Title: CHR4-Venus interactome in nuclei from Arabidopsis thaliana shoot apices (rows 1–176 of 353)

CHROMATIN REMODELING 4 (CHR4) is a CHD3-type chromatin-remodelling ATPase that this study implicates in promoting floral identity in the inflorescence meristem. A CHR4-Venus fusion expressed from the native CHR4 genomic region was affinity-purified with GFP-binding beads from nuclei of shoot apex tissue. The comparison is with plants expressing free YFP from the 35S promoter.

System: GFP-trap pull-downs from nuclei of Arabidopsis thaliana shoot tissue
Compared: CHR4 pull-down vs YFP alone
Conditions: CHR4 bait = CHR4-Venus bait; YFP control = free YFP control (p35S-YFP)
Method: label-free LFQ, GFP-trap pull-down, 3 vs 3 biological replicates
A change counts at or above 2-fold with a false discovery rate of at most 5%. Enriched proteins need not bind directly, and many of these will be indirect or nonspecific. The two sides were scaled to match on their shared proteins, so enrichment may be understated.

Of 2128 proteins tested, 353 were enriched.

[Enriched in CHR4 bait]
CHR4 Protein CHROMATIN REMODELING 4 [F4KBP5] [1400×, 3/3 agree]
INO80 Chromatin-remodeling ATPase INO80 [Q8RXS6] [180×, 3/3 agree]
At3g45830 unknown protein [AT3G45830] [140×, 3/3 agree]
OBE1 Protein OBERON 1 [Q9S736] [90×, 3/3 agree]
PTM DDT domain-containing protein PTM [F4JYC8] [87×, 3/3 agree]
FGT1 Protein FORGETTER 1 [F4IF36] [86×, 3/3 agree]
AT5G13950 unknown protein [73×, 3/3 agree]
RLT2 Homeobox-DDT domain protein RLT2 [Q9FFH1] [67×, 3/3 agree]
GRF5 Growth-regulating factor 5 [Q8L8A6] [60×, 3/3 agree]
UCH1 Ubiquitin carboxyl-terminal hydrolase [Q9FFF2] [58×, 3/3 agree]
At5g07970 dentin sialophosphoprotein-related [AT5G07970] [52×, 3/3 agree]
At5g12400 DNA binding [AT5G12400] [51×, 3/3 agree]
BLH1 BEL1-like homeodomain protein 1 [Q9SJ56] [48×, 3/3 agree]
BLH4 BEL1-like homeodomain protein 4 [Q94KL5] [47×, 3/3 agree]
MDN1 Midasin [A0A1P8AUY4] [44×, 3/3 agree]
RLT1 Homeobox-DDT domain protein RLT1 [F4HY56] [44×, 3/3 agree]
ULP2B Probable ubiquitin-like-specific protease 2B [Q8L7S0] [42×, 3/3 agree]
RAD50 DNA repair protein RAD50 [Q9SL02] [40×, 3/3 agree]
OBE4 Protein OBERON 4 [Q84TI3] [39×, 3/3 agree]
CBP60B Calmodulin-binding protein 60 B [Q9FKL6] [39×, 3/3 agree]
ATRX Protein CHROMATIN REMODELING 20 [F4HW51] [38×, 3/3 agree]
At3g03140 Tudor/PWWP/MBT superfamily protein [AT3G03140] [37×, 3/3 agree]
MRE11 Double-strand break repair protein MRE11 [Q9XGM2] [37×, 3/3 agree]
At2g25560 DNAJ heat shock N-terminal domain-containing protein [AT2G25560] [34×, 3/3 agree]
OBE2 Protein OBERON 2 [Q9LUB7] [34×, 3/3 agree]
SIZ1 E3 SUMO-protein ligase SIZ1 [Q680Q4] [34×, 3/3 agree]
TCP10 Transcription factor TCP10 [O82277] [33×, 3/3 agree]
ROS1 DNA glycosylase/AP lyase ROS1 [Q9SJQ6] [33×, 3/3 agree]
AT4G32620 Enhancer of polycomb-like transcription factor protein [31×, 3/3 agree]
SWI3D SWI/SNF complex subunit SWI3D [Q8VY05] [30×, 2/2 agree]
TAF1 Transcription initiation factor TFIID subunit 1 [Q8LRK9] [29×, 3/3 agree]
TPR4 Topless-related protein 4 [Q27GK7] [29×, 3/3 agree]
ASIL2 Trihelix transcription factor ASIL2 [Q9LJG8] [29×, 3/3 agree]
KNAT3 Homeobox protein knotted-1-like 3 [P48000] [28×, 2/2 agree]
ARR1 Two-component response regulator ARR1 [Q940D0] [26×, 2/2 agree]
AT4G36080 phosphotransferases, alcohol group as acceptor [25×, 3/3 agree]
TPR1 Topless-related protein 1 [Q0WV90] [24×, 3/3 agree]
LUH Transcriptional corepressor LEUNIG_HOMOLOG [O48847] [23×, 3/3 agree]
FHY3 Protein FAR-RED ELONGATED HYPOCOTYL 3 [Q9LIE5] [23×, 3/3 agree]
POLD1 DNA polymerase delta catalytic subunit [Q9LVN7] [22×, 3/3 agree]
BTAF1 TATA-binding protein-associated factor BTAF1 [B5BT18] [21×, 3/3 agree]
MED12 Mediator of RNA polymerase II transcription subunit 12 [H3K2Y6] [19×, 3/3 agree]
CHR12 Probable ATP-dependent DNA helicase CHR12 [F4J9M5] [19×, 3/3 agree]
UBP5 Ubiquitin carboxyl-terminal hydrolase 5 [O22207] [17×, 3/3 agree]
At5g65540 unknown protein [AT5G65540] [16×, 2/2 agree]
TPL Protein TOPLESS [Q94AI7] [15×, 3/3 agree]
PARP1 Poly [ADP-ribose] polymerase 1 [Q9ZP54] [15×, 3/3 agree]
TOP6B DNA topoisomerase 6 subunit B [Q9C5V6] [14×, 3/3 agree]
HOS15 WD40 repeat-containing protein HOS15 [Q9FN19] [13×, 3/3 agree]
NRPE1 DNA-directed RNA polymerase V subunit 1 [Q5D869] [13×, 3/3 agree]
CBP60C Calmodulin-binding protein 60 C [C0SV51] [13×, 3/3 agree]
SCC2 Sister chromatid cohesion protein SCC2 [A5HEI1] [13×, 3/3 agree]
SEU Transcriptional corepressor SEUSS [Q8W234] [13×, 3/3 agree]
HSBP Heat shock factor-binding protein [Q8GW48] [13×, 3/3 agree]
FIP2 Protein FIP2 [O23550] [13×, 3/3 agree]
MBD9 Methyl-CpG-binding domain-containing protein 9 [Q9SGH2] [12×, 3/3 agree]
At3g52100 RING/FYVE/PHD-type zinc finger family protein [AT3G52100] [12×, 3/3 agree]
JMJ24 E3 ubiquitin-protein ligase JMJ24 [F4HZD1] [12×, 3/3 agree]
TPR2 Topless-related protein 2 [Q9LRZ0] [12×, 3/3 agree]
MBD2 Methyl-CpG-binding domain-containing protein 2 [Q8LA53] [11×, 3/3 agree]
At5g53770 Nucleotidyltransferase family protein [AT5G53770] [11×, 3/3 agree]
SCRM Transcription factor ICE1 [Q9LSE2] [11×, 3/3 agree]
ETL1 Protein CHROMATIN REMODELING 19 [Q9ZUL5] [11×, 3/3 agree]
SNL6 Paired amphipathic helix protein Sin3-like 6 [Q9XIK6] [11×, 2/2 agree]
COP1 E3 ubiquitin-protein ligase COP1 [P43254] [11×, 3/3 agree]
CHR5 Protein CHROMATIN REMODELING 5 [F4IV99] [10×, 3/3 agree]
At1g13940 Plant protein of unknown function (DUF863) [AT1G13940] [10×, 3/3 agree]
POLA DNA polymerase alpha catalytic subunit [Q9FHA3] [9.7×, 3/3 agree]
CUV Pre-mRNA-splicing factor ATP-dependent RNA helicase DEAH7 [F4K2E9] [9.6×, 3/3 agree]
RPL10AC Large ribosomal subunit protein uL1x [P59231] [9.3×, 2/2 agree]
RID1 Pre-mRNA-splicing factor ATP-dependent RNA helicase DEAH10 [F4IE66] [9.1×, 2/2 agree]
MED23 Mediator of RNA polymerase II transcription subunit 23 [F4I4P3] [9×, 3/3 agree]
ASIL1 Trihelix transcription factor ASIL1 [Q9SYG2] [8.8×, 3/3 agree]
TCP4 Transcription factor TCP4 [Q8LPR5] [8.7×, 3/3 agree]
FAR1 Protein FAR-RED IMPAIRED RESPONSE 1 [Q9SWG3] [8.7×, 3/3 agree]
SYD Chromatin structure-remodeling complex protein SYD [F4IHS2] [8.6×, 3/3 agree]
PIE1 Protein PHOTOPERIOD-INDEPENDENT EARLY FLOWERING 1 [Q7X9V2] [8.6×, 3/3 agree]
TAF5 Transcription initiation factor TFIID subunit 5 [Q6S7B0] [8.5×, 3/3 agree]
ARID4 AT-rich interactive domain-containing protein 4 [Q6NQ79] [8.4×, 3/3 agree]
NERD Zinc finger CCCH domain-containing protein 19 [Q9SIV5] [8.4×, 3/3 agree]
YY1 Zinc finger transcription factor YY1 [Q2V3L3] [8.1×, 3/3 agree]
HIRA Protein HIRA [Q9LXN4] [8×, 3/3 agree]
AT3G58110.2 unknown protein [7.9×, 3/3 agree]
KNAT4 Homeobox protein knotted-1-like 4 [P48001] [7.9×, 3/3 agree]
At1g32730 unknown protein [AT1G32730] [7.8×, 3/3 agree]
AT2G17930.1 Phosphatidylinositol 3- and 4-kinase family protein with FAT domain [7.8×, 3/3 agree]
REF6 Lysine-specific demethylase REF6 [Q9STM3] [7.7×, 3/3 agree]
IDD4 Protein indeterminate-domain 4, chloroplastic [Q8GYC1] [7.6×, 3/3 agree]
NAC052 NAC domain containing protein 52 [Q9SQY0] [7.6×, 3/3 agree]
CHR11 ISWI chromatin-remodeling complex ATPase CHR11 [Q8RWY3] [7.6×, 3/3 agree]
ABH1 Nuclear cap-binding protein subunit 1 [Q9SIU2] [7.5×, 3/3 agree]
HMGB10 High mobility group B protein 10 [Q9LTT3] [7.4×, 3/3 agree]
CHR17 ISWI chromatin-remodeling complex ATPase CHR17 [F4JY24] [7.3×, 3/3 agree]
PRP39-1 Pre-mRNA-processing factor 39-1 [Q93ZR3] [7.3×, 3/3 agree]
PDS5A Sister chromatid cohesion protein PDS5 homolog A [B6EUB3] [7.1×, 3/3 agree]
At2g44730 Alcohol dehydrogenase transcription factor Myb/SANT-like family protein [AT2G44730] [7×, 3/3 agree]
FRS12 Protein FAR1-RELATED SEQUENCE 12 [Q3E7I5] [7×, 3/3 agree]
SMC5 Structural maintenance of chromosomes protein 5 [Q9LFS8] [6.9×, 3/3 agree]
TIFY8 Protein TIFY 8 [Q84MB2] [6.9×, 2/2 agree]
At3g19120 PIF / Ping-Pong family of plant transposases [AT3G19120] [6.8×, 3/3 agree]
SPA1 Protein SUPPRESSOR OF PHYA-105 1 [Q9SYX2] [6.8×, 3/3 agree]
ENAP2 Trihelix transcription factor ENAP2 [Q9FFG0] [6.8×, 3/3 agree]
VIP6 Protein CTR9 homolog [B5X0I6] [6.7×, 3/3 agree]
KIN5C Kinesin-like protein KIN-5C [P82266] [6.6×, 3/3 agree]
At5g14170 SWI/SNF complex component SNF12 homolog [Q9FMT4] [6.6×, 3/3 agree]
PKL CHD3-type chromatin-remodeling factor PICKLE [Q9S775] [6.6×, 3/3 agree]

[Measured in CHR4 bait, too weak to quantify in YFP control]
CHR23 Probable ATP-dependent DNA helicase CHR23 [F4K128] [3/3 replicates]
TRB1 Telomere repeat-binding factor 1 [Q8VWK4] [3/3 replicates]
ANT AP2-like ethylene-responsive transcription factor ANT [Q38914] [3/3 replicates]
BSH Chromatin structure-remodeling complex protein BSH [P93045] [3/3 replicates]
WRKY39 Probable WRKY transcription factor 39 [Q9SR07] [3/3 replicates]
NDX Nodulin homeobox [F4JI44] [3/3 replicates]
AT3G58030 RING/U-box superfamily protein [3/3 replicates]
AT5G55040 DNA-binding bromodomain-containing protein [3/3 replicates]
PHL Protein PHYTOCHROME-DEPENDENT LATE-FLOWERING [F4IDB2] [3/3 replicates]
At5g23680 Sterile alpha motif (SAM) domain-containing protein [AT5G23680] [3/3 replicates]
At5g22760 PHD finger family protein [AT5G22760] [3/3 replicates]
EMF1 Protein EMBRYONIC FLOWER 1 [Q9LYD9] [3/3 replicates]
CABIN1 Calcineurin-binding protein 1 [F4JV59] [3/3 replicates]
ATM Serine/threonine-protein kinase ATM [Q9M3G7] [3/3 replicates]
JMJ28 Lysine-specific demethylase JMJ28 [Q8H1S7] [3/3 replicates]
AT5G50570 Squamosa promoter-binding protein-like (SBP domain) transcription factor family protein [3/3 replicates]
GRF2 Growth-regulating factor 2 [Q8L8A8] [3/3 replicates]
BLH10 BEL1-like homeodomain protein 10 [Q9FXG8] [3/3 replicates]
At3g19895 RING/U-box superfamily protein [AT3G19895] [3/3 replicates]
TCP14 Transcription factor TCP14 [Q93Z00] [3/3 replicates]
ELF6 Lysine-specific demethylase ELF6 [Q6BDA0] [3/3 replicates]
AT1G17680 tetratricopeptide repeat (TPR)-containing protein [3/3 replicates]
ATX4 Histone-lysine N-methyltransferase ATX4 [Q9SUE7] [3/3 replicates]
ATR Serine/threonine-protein kinase ATR [Q9FKS4] [3/3 replicates]
At1g79020 Enhancer of polycomb-like transcription factor protein [AT1G79020] [3/3 replicates]
RAP2-7 Ethylene-responsive transcription factor RAP2-7 [Q9SK03] [3/3 replicates]
At5g49430 WD40/YVTN repeat-like-containing domain [AT5G49430] [3/3 replicates]
AT2G44210 Protein of Unknown Function (DUF239) [3/3 replicates]
At5g13310 unknown protein [AT5G13310] [3/3 replicates]
AT1G58025 DNA-binding bromodomain-containing protein [3/3 replicates]
BHLH71/BHLH57 Transcription factor bHLH71 [Q56XR0] [3/3 replicates]
At3g08020 PHD finger family protein [AT3G08020] [3/3 replicates]
HULK2 Protein HUA2-LIKE 2 [F4IN78] [3/3 replicates]
IDD6 Protein indeterminate-domain 6, chloroplastic [Q8RWX7] [3/3 replicates]
At1g16690 Enhancer of polycomb-like transcription factor protein [AT1G16690] [3/3 replicates]
RPP5 Disease resistance protein RPP5 [F4JNB7] [3/3 replicates]
IDM1 Increased DNA methylation 1 [F4IXE7] [3/3 replicates]
AT1G05380 Acyl-CoA N-acyltransferase with RING/FYVE/PHD-type zinc finger protein [3/3 replicates]
At5g63200 tetratricopeptide repeat (TPR)-containing protein [AT5G63200] [3/3 replicates]
AT5G22450.1 unknown protein [3/3 replicates]
ZHD4 Zinc-finger homeodomain protein 4 [Q9M9S0] [3/3 replicates]
ALY2 Protein ALWAYS EARLY 2 [Q6A333] [3/3 replicates]
DME Transcriptional activator DEMETER [Q8LK56] [3/3 replicates]
AT4G22740 glycine-rich protein [3/3 replicates]
At1g27595 Symplekin [AT1G27595] [3/3 replicates]
TCP8 Transcription factor TCP8 [Q9C518] [3/3 replicates]
TCP9 Transcription factor TCP9 [O64647] [3/3 replicates]
NOV Protein NO VEIN [F4JTS8] [3/3 replicates]
At1g01730 unknown protein [AT1G01730] [3/3 replicates]
At1g21200 sequence-specific DNA binding transcription factors [AT1G21200] [3/3 replicates]
RBR1 Retinoblastoma-related protein 1 [Q9LKZ3] [3/3 replicates]
AT1G17210.1 IAP-like protein 1 [3/3 replicates]
RAV2 AP2/ERF and B3 domain-containing transcription repressor RAV2 [P82280] [3/3 replicates]
At3g19360 Zinc finger CCCH domain-containing protein 39 [Q9LT81] [3/3 replicates]
AT5G55820.1 [3/3 replicates]
ATX5 Histone-lysine N-methyltransferase ATX5 [Q8GZ42] [3/3 replicates]
ZHD9 Zinc-finger homeodomain protein 9 [Q9LHF0] [3/3 replicates]
AT1G60560 SWIM zinc finger family protein [3/3 replicates]
TEB Helicase and polymerase-containing protein TEBICHI [Q588V7] [3/3 replicates]
KNAT5 Homeobox protein knotted-1-like 5 [P48002] [3/3 replicates]
PER1 1-Cys peroxiredoxin PER1 [O04005] [3/3 replicates]
At3g06660 PAPA-1-like family protein / zinc finger (HIT type) family protein [AT3G06660] [3/3 replicates]
AT4G14385 FUNCTIONS IN: molecular_function unknown [3/3 replicates]
TIFY7 Protein TIFY 7 [Q8W4J8] [3/3 replicates]
TRO Protein TRAUCO [Q9C8J7] [3/3 replicates]
SNL4 Paired amphipathic helix protein Sin3-like 4 [O04539] [3/3 replicates]
ATML1 Homeobox-leucine zipper protein MERISTEM L1 [Q8RWU4] [3/3 replicates]
DUF7 DUF724 domain-containing protein 7 [Q8H0V4] [3/3 replicates]
AT2G45460 SMAD/FHA domain-containing protein [3/3 replicates]
At1g51745 Uncharacterized protein At1g51745 [P59278] [3/3 replicates]

Many strongly enriched proteins are chromatin regulators: the INO80 remodeller, the DDT-domain proteins PTM, RLT1 and RLT2, OBERON 1, 2 and 4, FORGETTER 1 and CHR20. The DNA-repair proteins MRE11 and RAD50 also co-purify. Developmental transcription factors such as GRF5, BLH1, BLH4, TCP10, ANT and ATML1 appear alongside them, in line with CHR4 acting together with meristem and floral regulators. Because the control is free YFP, some enrichment may reflect general nuclear or chromatin association and not a direct interaction.